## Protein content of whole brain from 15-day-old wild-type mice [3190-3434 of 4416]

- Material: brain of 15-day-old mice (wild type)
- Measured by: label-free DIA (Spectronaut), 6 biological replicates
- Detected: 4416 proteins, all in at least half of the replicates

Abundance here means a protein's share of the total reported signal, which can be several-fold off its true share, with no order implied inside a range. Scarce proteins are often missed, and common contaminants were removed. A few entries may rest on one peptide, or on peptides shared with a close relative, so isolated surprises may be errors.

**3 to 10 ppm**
- Abcb9
- Abhd17b
- Abl2
- Ablim3
- Actg1
- Adam23
- Adar
- Adcy3
- Adcy5
- Adprs
- Aftph
- Ago1
- Agpat4
- Aida
- Akr1b8
- Arfgap3
- Arhgap32
- Arhgap39
- Arhgdib
- Arln
- Armh3
- Aspa
- Atp13a1
- Atxn2l
- B2m
- Bcl11a
- Becn1
- Borcs6
- Borcs7
- C1qc
- Cacnb1
- Capn1
- Cbx1
- Ccny
- Ccz1
- Cd34
- Cdk2ap1/Cdk2ap2
- Celsr2
- Cenpe
- Cftr
- Chl1
- Chmp7
- Clcn3
- Clec2f
- Cmip
- Cnr1
- Cog6
- Commd1
- Commd2
- Commd5
- Commd6
- Cpeb4
- Cpq
- Cpt1c
- Crbn
- Cstf1
- Ctbp2
- Ctnna2
- Dbndd2
- Dcc
- Dennd10
- Derpc
- Dgkb
- Dgkg
- Dhrs4
- Dhx29
- Diaph1
- Dlg1
- Dmac2l
- Dmd
- Dnajc6
- Dynlt1
- Eefsec
- Egln1
- Eif2a
- Eif4a2
- Eif4ebp2
- Eif4g2
- Emc4
- Emc7
- Eppk1
- Erlec1
- Fam171a2
- Fbxo3
- Fez1
- Fubp1
- Git2
- Gldc
- Gpc5
- Gps1
- Grm1
- Gtf2f2
- Haghl
- Hdac4
- Hdhd3
- Heatr5b
- Hikeshi
- Hmga1
- Hmgn1
- Hsd17b11
- Hspa13
- Htra1
- Hycc1
- Ica1l
- Ids
- Ighg1
- Igsf3
- Ipcef1
- Irf2bpl
- Isca1
- Jakmip1
- Jam3
- Jph4
- Kcmf1
- Kcnab1
- Kdm1a
- Kifc2
- Klc4
- Lamtor3
- Lgmn
- Lmna
- Lrrc4c
- Lypd1
- Lzts1
- Man1a1
- Map2k7
- Mast3
- Mb21d2
- Mbd3
- Mbnl1
- Mgrn1
- Mindy1
- Mink1
- Minpp1
- Mlc1
- Mogs
- Mrpl18
- Mrpl37
- Mrpl43
- Mrpl49
- Mrpl55
- Mrps21
- Mrps27
- Mrps28
- Mrps34
- mt-Nd3
- Mtus2
- Myl4
- Myrip
- Nfix
- Nop16
- Npepl1
- Nrap
- Nup214
- Nxf1
- Obp1b
- Ociad2
- Osbpl1a
- Otud4
- Pacsin3
- Pcbp4
- Pde2a
- Pdpr
- Pds5a
- Pdzd8
- Pip4p1
- Pkig
- Podxl2
- Ppih
- Ppil4
- Ppp1r14b
- Ppp2r2c
- Ppp2r5c
- Ppp4c
- Prkaca
- Prodh
- Prpf19
- Ptpn11
- Ptpre
- Ptprk
- Ptprn
- Q9D7E4, UPF0449 protein C19orf25 homolog
- Rap1gds1
- Rasgrp2
- Rbm26
- Rbm4/Rbm4b
- Rbsn
- Rp2
- Rps6ka2
- Rragc
- Rundc3b
- Sarm1
- Scn1b
- Scn3b
- Sdcbp
- Sdhd
- Sec61b
- Sec62
- Selenof
- Selenoo
- Serbp1
- Serpina1a/Serpina1c
- Sf3b5
- Sh2d5
- Sidt1
- Slc22a23
- Slc23a2
- Slc30a1
- Slc4a8
- Smarca4
- Smu1
- Sparc
- Spata20
- Spin1
- Spock1
- Strbp
- Stt3b
- Supt5h
- Syndig1
- Tbc1d5
- Tenm1
- Tfap2d
- Th
- Thoc2
- Thyn1
- Tle1/Tle4
- Tmem106b
- Tns3/Tns2
- Tprkb
- Trim9
- Tub
- Tubgcp2
- Twf2
- Ube2g1
- Ube2q1
- Usp8
- Vamp4
- Vcan
- Vma21
- Vma22
- Vps9d1
- Wnk2
- Ythdf1
- Znf691
- Znf706